**Zea mays LOC101202696 – Thiolase1**

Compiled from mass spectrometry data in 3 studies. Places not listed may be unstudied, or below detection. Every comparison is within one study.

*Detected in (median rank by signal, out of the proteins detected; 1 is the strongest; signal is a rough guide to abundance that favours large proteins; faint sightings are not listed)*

  embryo | #360 of 1700 (1 study)
  leaf | #660 of 1500 (1 study)
  root (Zea mays with Herbaspirillum seropedicae) | #630 of 1000 (1 study)

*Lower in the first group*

  mature embryo vs immature embryo, in mature zygotic embryos of maize Tuxpeño VS-535 vs immature zygotic embryos of maize Tuxpeño VS-535: 1.6x (n=3)